**Steap4 (Metalloreductase STEAP4), Rattus norvegicus**

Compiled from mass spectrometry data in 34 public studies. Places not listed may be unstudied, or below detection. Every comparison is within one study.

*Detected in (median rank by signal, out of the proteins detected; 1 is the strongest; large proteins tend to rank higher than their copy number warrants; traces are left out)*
biotube graft: no. 630 of 1600 (1 study)
liver: no. 930 of 3300 (12 studies, middle half 800 to 1100)
trigeminal ganglion: no. 1600 of 4800 (1 study)
right ventricle: no. 1800 of 5300 (1 study)
heart: no. 1900 of 5500 (4 studies, 1500 to 2400)
right atrium: no. 1900 of 5700 (1 study)
left atrium: no. 2000 of 5600 (1 study)
left ventricle: no. 2100 of 5400 (1 study)
heart ventricle: no. 1300 of 2100 (1 study)
bone marrow mesenchymal stromal cells: no. 2500 of 7300 (1 study)
skeletal muscle: no. 2000 of 3400 (1 study)
heart left ventricle: no. 2100 of 3300 (4 studies, 490 to 2500)
submandibular gland: no. 2500 of 4700 (1 study)
kidney: no. 3200 of 6200 (4 studies, 1800 to 3900)
glomerulus: no. 3200 of 6200 (1 study)
prostate: no. 2600 of 3900 (1 study)
atrial cardiomyocytes: no. 3000 of 4400 (1 study)
neurointermediate lobe of pituitary: no. 3900 of 7400 (2 studies)

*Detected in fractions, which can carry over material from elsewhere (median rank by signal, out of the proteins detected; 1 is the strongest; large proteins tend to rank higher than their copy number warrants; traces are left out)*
liver, microsomes: no. 520 of 5400 (1 study)

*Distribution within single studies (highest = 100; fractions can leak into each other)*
liver 100, skeletal muscle 28, heart 19, kidney 16, down to testis 5
skeletal muscle 100, kidney 80, testis 16

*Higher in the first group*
lung tissue of rats; 3 h after oleic acid vs before treatment: 1.9-fold (n=3)

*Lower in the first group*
liver of adult female Wistar rats; pregnancy (day 18 of gestation) vs non-pregnant: 1.6-fold (n=7)

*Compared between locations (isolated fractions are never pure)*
Rattus norvegicus; kidney vs liver: 2.4-fold lower (n=3)
Rattus norvegicus; tubules vs glomeruli, after ex vivo perifusion: 4.1-fold lower (n=3)
Rattus norvegicus; liver vs brain: quantified only in liver (n=8, technical repeats)
Rattus norvegicus; lung vs kidney: quantified only in kidney (n=4)
Rattus norvegicus; skeletal muscle vs liver, both fresh frozen: 2-fold lower (n=4)
Rattus norvegicus; testis vs liver, both fresh frozen: 8.5-fold lower (n=4)
Rattus norvegicus; testis vs kidney: 4.7-fold lower (n=4)